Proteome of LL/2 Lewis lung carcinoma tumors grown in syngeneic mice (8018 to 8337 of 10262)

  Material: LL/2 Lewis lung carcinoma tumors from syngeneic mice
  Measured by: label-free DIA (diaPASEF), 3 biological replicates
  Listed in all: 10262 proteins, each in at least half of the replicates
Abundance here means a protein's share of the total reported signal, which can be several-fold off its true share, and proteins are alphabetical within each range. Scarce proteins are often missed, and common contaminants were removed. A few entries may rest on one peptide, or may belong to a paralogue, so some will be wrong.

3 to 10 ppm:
  Abl2 Tyrosine-protein kinase ABL2
  Acvrl1 Activin receptor type-1-like
  Adam8 Disintegrin and metalloproteinase domain-containing protein 8
  Adgrl2 Adhesion G protein-coupled receptor L2
  Adh7 All-trans-retinol dehydrogenase [NAD(+)] ADH7
  Adnp2 Activity-dependent neuroprotector homeobox protein 2
  Ahr Aryl hydrocarbon receptor
  Alkbh2 DNA oxidative demethylase ALKBH2
  Alkbh7 Alpha-ketoglutarate-dependent dioxygenase alkB homolog 7, mitochondrial
  Ankrd49 Ankyrin repeat domain-containing protein 49
  Antxr1 Anthrax toxin receptor 1
  Apoc4 Apolipoprotein C-IV
  Appbp2 Amyloid protein-binding protein 2
  Arhgef4 Rho guanine nucleotide exchange factor 4
  Armc7 Armadillo repeat-containing protein 7
  Arsg Arylsulfatase G
  Arvcf Splicing regulator ARVCF
  Asxl2 Putative Polycomb group protein ASXL2
  Atad5 ATPase family AAA domain-containing protein 5
  Atf2 Cyclic AMP-dependent transcription factor ATF-2
  Bach1 Transcription regulator protein BACH1
  Bcar3 Breast cancer anti-estrogen resistance protein 3 homolog
  Bcl9l B-cell CLL/lymphoma 9-like protein
  Bicra BRD4-interacting chromatin-remodeling complex-associated protein
  Bin3 Bridging integrator 3
  Borcs8 BLOC-1-related complex subunit 8
  Btbd9 BTB/POZ domain-containing protein 9
  C1qtnf6 Complement C1q tumor necrosis factor-related protein 6
  C9orf72 Guanine nucleotide exchange factor C9orf72 homolog
  Ca4 Carbonic anhydrase 4
  Cables2 CDK5 and ABL1 enzyme substrate 2
  Casp4 Caspase-4
  Ccdc85c Coiled-coil domain-containing protein 85C
  Ccne1 G1/S-specific cyclin-E1
  Cdk18 Cyclin-dependent kinase 18
  Cdpf1 Cysteine-rich DPF motif domain-containing protein 1
  Cebpg CCAAT/enhancer-binding protein gamma
  Celsr3 Cadherin EGF LAG seven-pass G-type receptor 3
  Cep128 Centrosomal protein of 128 kDa
  Cep170b Centrosomal protein of 170 kDa protein B
  Cep20 Centrosomal protein 20
  Cep76 Centrosomal protein of 76 kDa
  Cfd Complement factor D
  Cgas Cyclic GMP-AMP synthase
  Chac2 Putative glutathione-specific gamma-glutamylcyclotransferase 2
  Chchd7 Coiled-coil-helix-coiled-coil-helix domain-containing protein 7
  Clspn Claspin
  Colec12 Collectin-12
  Cox17 Cytochrome c oxidase copper chaperone
  Crp C-reactive protein
  Csnk1e Casein kinase I isoform epsilon
  Cth Cystathionine gamma-lyase
  Cygb Cytoglobin
  Daam2 Disheveled-associated activator of morphogenesis 2
  Det1 DET1 homolog
  Dipk1b Divergent protein kinase domain 1B
  Dnm3 Dynamin-3
  Dolk Dolichol kinase
  Dpy19l4 Probable C-mannosyltransferase DPY19L4
  Dram1 DNA damage-regulated autophagy modulator protein 1
  Elovl6 Very long chain fatty acid elongase 6
  Enkd1 Enkurin domain-containing protein 1
  Enpp3 Ectonucleotide pyrophosphatase/phosphodiesterase family member 3
  Epc1 Enhancer of polycomb homolog 1
  Ephb2 Ephrin type-B receptor 2
  Etfrf1 Electron transfer flavoprotein regulatory factor 1
  F2r Proteinase-activated receptor 1
  Fam110a Protein FAM110A
  Fancb Fanconi anemia group B protein homolog
  Fignl1 Fidgetin-like protein 1
  Flt1 Vascular endothelial growth factor receptor 1
  Fundc1 FUN14 domain-containing protein 1
  Galnt10 Polypeptide N-acetylgalactosaminyltransferase 10
  Gas2l1 GAS2-like protein 1
  Gimap1 GTPase IMAP family member 1
  Gk5 Glycerol kinase 5
  Gon4l GON-4-like protein
  Gp5 Platelet glycoprotein V
  Gpc4 Glypican-4
  Gprc5b G-protein coupled receptor family C group 5 member B
  Gstk1 Glutathione S-transferase kappa 1
  H2ax Histone H2AX
  Hdac4 Histone deacetylase 4
  Herpud1 Homocysteine-responsive endoplasmic reticulum-resident ubiquitin-like domain member 1 protein
  Hgf Hepatocyte growth factor
  Hide1 Protein HIDE1
  Homer3 Homer protein homolog 3
  Hoxa7 Homeobox protein Hox-A7
  Hps1 BLOC-3 complex member HPS1
  Il17re Interleukin-17 receptor E
  Il33 Interleukin-33
  Ino80b INO80 complex subunit B
  Insig2 Insulin-induced gene 2 protein
  Irs1 Insulin receptor substrate 1
  Itm2a Integral membrane protein 2A
  Itpk1 Inositol-tetrakisphosphate 1-kinase
  Kcnj8 ATP-sensitive inward rectifier potassium channel 8
  Khnyn Protein KHNYN
  Kif16b Kinesin-like protein KIF16B
  Klf16 Krueppel-like factor 16
  Klf4 Krueppel-like factor 4
  Klhl1 Kelch-like protein 1
  Klhl26 Kelch-like protein 26
  Kyat1 Kynurenine--oxoglutarate transaminase 1
  Large2 Xylosyl- and glucuronyltransferase LARGE2
  Lin37 Protein lin-37 homolog
  Lin54 Protein lin-54 homolog
  Lrif1 Ligand-dependent nuclear receptor-interacting factor 1
  Lrp5 Low-density lipoprotein receptor-related protein 5
  Lrrc17 Leucine-rich repeat-containing protein 17
  Macir Macrophage immunometabolism regulator
  Magi1 Membrane-associated guanylate kinase, WW and PDZ domain-containing protein 1
  Map4k3 Mitogen-activated protein kinase kinase kinase kinase 3
  Mbl1 Mannose-binding protein A
  Mblac1 Metallo-beta-lactamase domain-containing protein 1
  Mcpt1 Mast cell protease 1
  Med26 Mediator of RNA polymerase II transcription subunit 26
  Mettl21A Protein N-lysine methyltransferase METTL21A
  Mllt10 Protein AF-10
  Mtbp Mdm2-binding protein
  Mtmr4 Phosphatidylinositol-3,5-bisphosphate 3-phosphatase MTMR4
  Mtrfr Mitochondrial translation release factor in rescue
  Neil3 Endonuclease 8-like 3
  Nfatc2ip NFATC2-interacting protein
  Nfil3 Nuclear factor interleukin-3-regulated protein
  Nod1 Nucleotide-binding oligomerization domain-containing protein 1
  Nostrin Nostrin
  Nova2 RNA-binding protein Nova-2
  Nr2c1 Nuclear receptor subfamily 2 group C member 1
  Nudt13 NAD(P)H pyrophosphatase NUDT13, mitochondrial
  Ofd1 Centriole and centriolar satellite protein OFD1
  Optn Optineurin
  Osmr Oncostatin-M-specific receptor subunit beta
  Paat ATPase PAAT
  Papolg Poly(A) polymerase gamma
  Pard6g Partitioning defective 6 homolog gamma
  Pcolce2 Procollagen C-endopeptidase enhancer 2
  Phka2 Phosphorylase b kinase regulatory subunit alpha, liver isoform
  Phtf1 Protein PHTF1
  Pinx1 PIN2/TERF1-interacting telomerase inhibitor 1
  Plat Tissue-type plasminogen activator
  Plcd3 1-phosphatidylinositol 4,5-bisphosphate phosphodiesterase delta-3
  Plppr2 Phospholipid phosphatase-related protein type 2
  Polr3g DNA-directed RNA polymerase III subunit RPC7
  Ppp1r11 E3 ubiquitin-protein ligase PPP1R11
  Ppp1r13b Apoptosis-stimulating of p53 protein 1
  Q8BWG4 Uncharacterized protein KIAA1755 homolog
  Rab17 Ras-related protein Rab-17
  Rab28 Ras-related protein Rab-28
  Rab3a Ras-related protein Rab-3A
  Rassf5 Ras association domain-containing protein 5
  Rcbtb2 RCC1 and BTB domain-containing protein 2
  Recql4 ATP-dependent DNA helicase Q4
  Rfng Beta-1,3-N-acetylglucosaminyltransferase radical fringe
  Rgl3 Ral guanine nucleotide dissociation stimulator-like 3
  Rhoj Rho-related GTP-binding protein RhoJ
  Rogdi Protein rogdi homolog
  Rpusd3 Mitochondrial mRNA pseudouridine synthase Rpusd3
  Rtn2 Reticulon-2
  Rxra Retinoic acid receptor RXR-alpha
  Saa2 Serum amyloid A-2 protein
  Scara5 Scavenger receptor class A member 5
  Sec14l2 SEC14-like protein 2
  Secisbp2l Selenocysteine insertion sequence-binding protein 2-like
  Senp8 Sentrin-specific protease 8
  Simc1 SUMO-interacting motif-containing protein 1
  Slamf9 SLAM family member 9
  Slc7a7 Y+L amino acid transporter 1
  Slc8a1 Sodium/calcium exchanger 1
  Slc9a8 Sodium/hydrogen exchanger 8
  Speg Striated muscle-specific serine/threonine-protein kinase
  Ss18 Protein SSXT
  St3gal5 Lactosylceramide alpha-2,3-sialyltransferase
  Stard8 StAR-related lipid transfer protein 8
  Svep1 Sushi, von Willebrand factor type A, EGF and pentraxin domain-containing protein 1
  Tbc1d2b TBC1 domain family member 2B
  Tcf12 Transcription factor 12
  Tenm3 Teneurin-3
  Tgif1 Homeobox protein TGIF1
  Them6 Protein THEM6
  Tlcd1 TLC domain-containing protein 1
  Tle4 Transducin-like enhancer protein 4
  Tlr4 Toll-like receptor 4
  Tmem127 Transmembrane protein 127
  Tmem185b Transmembrane protein 185B
  Tmem62 Transmembrane protein 62
  Tmem69 Transmembrane protein 69
  Tnfrsf14 Tumor necrosis factor receptor superfamily member 14
  Tnfrsf1a Tumor necrosis factor receptor superfamily member 1A
  Tnks Poly [ADP-ribose] polymerase tankyrase-1
  Tnrc6a Trinucleotide repeat-containing gene 6A protein
  Tpgs1 Tubulin polyglutamylase complex subunit 1
  Traf3ip1 TRAF3-interacting protein 1
  Trappc14 Trafficking protein particle complex subunit 14
  Trim72 Tripartite motif-containing protein 72
  Trpm7 Transient receptor potential cation channel subfamily M member 7
  Tspan8 Tetraspanin-8
  Tsr3 18S rRNA aminocarboxypropyltransferase
  Ttyh2 Protein tweety homolog 2
  Tuft1 Tuftelin
  Ugcg Ceramide glucosyltransferase
  Uqcr11 Cytochrome b-c1 complex subunit 10
  Wasf1 Actin-binding protein WASF1
  Xpa DNA repair protein complementing XP-A cells homolog
  Zbtb44 Zinc finger and BTB domain-containing protein 44
  Zdhhc4 Palmitoyltransferase ZDHHC4
  Zfand2b AN1-type zinc finger protein 2B
  Zfyve19 Abscission/NoCut checkpoint regulator
  Zfyve21 Zinc finger FYVE domain-containing protein 21
  Zhx2 Zinc fingers and homeoboxes protein 2
  Znf106 Zinc finger protein 106
  Znf319 Zinc finger protein 319
  Znf428 Zinc finger protein 428
  Znf609 Zinc finger protein 609
  Znf652 Zinc finger protein 652
  Znf768 Zinc finger protein 768
  Znrf2 E3 ubiquitin-protein ligase ZNRF2

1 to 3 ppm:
  Adamtsl4 ADAMTS-like protein 4
  Adh1 Alcohol dehydrogenase 1
  Aldh3b2 Aldehyde dehydrogenase family 3 member B2
  Alox15 Polyunsaturated fatty acid lipoxygenase ALOX15
  Apobec1 C->U-editing enzyme APOBEC-1
  Arhgap31 Rho GTPase-activating protein 31
  Arsk Arylsulfatase K
  B9d2 B9 domain-containing protein 2
  Bmpr1a Bone morphogenetic protein receptor type-1A
  C1qtnf1 Complement C1q tumor necrosis factor-related protein 1
  Cacnb1 Voltage-dependent L-type calcium channel subunit beta-1
  Ccnd3 G1/S-specific cyclin-D3
  Cdca7 Cell division cycle-associated protein 7
  Chn2 Beta-chimaerin
  Cir1 Corepressor interacting with RBPJ 1
  Ckap2l Cytoskeleton-associated protein 2-like
  Cntnap1 Contactin-associated protein 1
  Ctnna2 Catenin alpha-2
  Cyfip2 Cytoplasmic FMR1-interacting protein 2
  D3Ertd751e UPF0462 protein C4orf33 homolog
  Dmxl2 DmX-like protein 2
  Dnaaf9 Dynein axonemal assembly factor 9
  Dusp23 Dual specificity protein phosphatase 23
  Dusp4 Dual specificity protein phosphatase 4
  Ebf3 Transcription factor COE3
  Epc2 Enhancer of polycomb homolog 2
  Eva1b Protein eva-1 homolog B
  Fastkd3 FAST kinase domain-containing protein 3, mitochondrial
  Fbrs Probable fibrosin-1
  Frmd4b FERM domain-containing protein 4B
  Gmeb1 Glucocorticoid modulatory element-binding protein 1
  Hace1 E3 ubiquitin-protein ligase HACE1
  Hexd Hexosaminidase D
  Hlcs Biotin--protein ligase
  Hmgn2 Non-histone chromosomal protein HMG-17
  Ibtk Inhibitor of Bruton tyrosine kinase
  Igkv9-120 Immunoglobulin kappa chain variable 9-120
  Igsf3 Immunoglobulin superfamily member 3
  Itpkc Inositol-trisphosphate 3-kinase C
  Itpripl2 Inositol 1,4,5-trisphosphate receptor-interacting protein-like 2
  Jaml Junctional adhesion molecule-like
  Kdm4b Lysine-specific demethylase 4B
  Kmt5a N-lysine methyltransferase KMT5A
  Lats1 Serine/threonine-protein kinase LATS1
  Lix1l LIX1-like protein
  Lkaaear1 Protein LKAAEAR1
  Lmo4 LIM domain transcription factor LMO4
  Lpar6 Lysophosphatidic acid receptor 6
  Lpl Lipoprotein lipase
  Lrrk1 Leucine-rich repeat serine/threonine-protein kinase 1
  Lsm1 U6 snRNA-associated Sm-like protein LSm1
  Maf1 Repressor of RNA polymerase III transcription MAF1 homolog
  Map4k2 Mitogen-activated protein kinase kinase kinase kinase 2
  Mapkap1 Target of rapamycin complex 2 subunit MAPKAP1
  Meis1 Homeobox protein Meis1
  Mettl25b Methyltransferase-like protein 25B
  Mindy4 Probable ubiquitin carboxyl-terminal hydrolase MINDY-4
  Mob3a MOB kinase activator 3A
  Mpnd MPN domain-containing protein
  Msl1 Male-specific lethal 1 homolog
  Ncoa7 Nuclear receptor coactivator 7
  Neil1 Endonuclease 8-like 1
  Nhsl1 NHS-like protein 1
  Ntn1 Netrin-1
  P01662 Ig kappa chain V-III region ABPC 22/PC 9245
  Pcnp PEST proteolytic signal-containing nuclear protein
  Piga Phosphatidylinositol N-acetylglucosaminyltransferase subunit A
  Polg2 DNA polymerase subunit gamma-2
  Ppp1r14c Protein phosphatase 1 regulatory subunit 14C
  Prkar1b cAMP-dependent protein kinase type I-beta regulatory subunit
  Prom1 Prominin-1
  Q8C708 Transmembrane protein C16orf54 homolog
  Rabl2 Rab-like protein 2A
  Ralgapa2 Ral GTPase-activating protein subunit alpha-2
  Resf1 Retroelement silencing factor 1
  Retnlg Resistin-like gamma
  Rflnb Refilin-B
  Rnf34 E3 ubiquitin-protein ligase RNF34
  Sapcd2 Suppressor APC domain-containing protein 2
  Satb2 DNA-binding protein SATB2
  Sh3pxd2a SH3 and PX domain-containing protein 2A
  Ska1 SKA complex subunit 1
  Skp2 S-phase kinase-associated protein 2
  Slc35d2 Nucleotide sugar transporter SLC35D2
  Slc45a4 Solute carrier family 45 member 4
  Slco4a1 Solute carrier organic anion transporter family member 4A1
  Snta1 Alpha-1-syntrophin
  Stat4 Signal transducer and activator of transcription 4
  Tada2a Transcriptional adapter 2-alpha
  Tbc1d32 Protein broad-minded
  Tbx4 T-box transcription factor TBX4
  Tp53bp2 Apoptosis-stimulating of p53 protein 2
  Traf3ip2 E3 ubiquitin ligase TRAF3IP2
  Trak1 Trafficking kinesin-binding protein 1
  Trim36 E3 ubiquitin-protein ligase Trim36
  Trmt2b tRNA (uracil-5-)-methyltransferase homolog B
  Ttc39c Tetratricopeptide repeat protein 39C
  Ube3d E3 ubiquitin-protein ligase E3D
  Zbtb14 Zinc finger and BTB domain-containing protein 14
  Zfp2 Zinc finger protein ZFP2
  Znf48 Zinc finger protein 48
  Zrsr2-ps1 U2 small nuclear ribonucleoprotein auxiliary factor 35 kDa subunit-related protein 2-like
  Zscan2 Zinc finger and SCAN domain-containing protein 2